**PDHB – Pyruvate dehydrogenase E1 component subunit beta, Canis lupus [A0A5F4CPI5]**

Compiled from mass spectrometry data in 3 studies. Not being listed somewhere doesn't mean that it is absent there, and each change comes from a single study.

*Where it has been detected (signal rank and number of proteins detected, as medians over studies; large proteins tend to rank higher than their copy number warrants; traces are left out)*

mammary tumor; rank 810 of 2000 (1 study)
MDCK cells (Canis lupus familiaris with Influenza A virus); rank 760 of 1300 (1 study)
SI-6 cells (Canis lupus familiaris with Influenza A virus); rank 790 of 1300 (1 study)

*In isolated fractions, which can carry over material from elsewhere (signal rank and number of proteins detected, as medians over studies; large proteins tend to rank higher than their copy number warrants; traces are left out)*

cecum, mucus; rank 320 of 2700 (1 study)
distal colon, mucus; rank 440 of 3600 (1 study)
proximal colon, mucus; rank 470 of 3200 (1 study)
duodenum, mucus; rank 690 of 3300 (1 study)
jejunum, mucus; rank 710 of 3500 (1 study)
ileum, mucus; rank 790 of 3100 (1 study)